== Homo sapiens ZDHHC23 (Palmitoyltransferase ZDHHC23) ==

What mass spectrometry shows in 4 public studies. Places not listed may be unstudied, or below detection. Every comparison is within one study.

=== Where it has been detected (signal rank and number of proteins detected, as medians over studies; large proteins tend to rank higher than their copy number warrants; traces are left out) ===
• NCI-H292 cells; #2300 of 6000 (1 study)

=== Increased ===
• covalent PIN1 inhibitor CL71 vs DMSO [cultured human cells]: 1.4-fold (n=2)

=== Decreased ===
• 5 uM brequinar (7 days) vs DMSO [human PaTu-8902 pancreatic cancer cells]: 1.7-fold (n=3)

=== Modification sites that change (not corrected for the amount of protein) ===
• S252 phosphorylation (Q8IYP9): DYRK1A(WT)-SFB overexpression vs parental [human RPE-1 retinal pigment epithelial cells]: 1.6-fold lower (n=4)
• S252 phosphorylation (Q8IYP9): kinase-dead DYRK1A(K188R)-SFB vs wild-type DYRK1A-SFB overexpression [human RPE-1 retinal pigment epithelial cells]: 1.9-fold higher (n=4)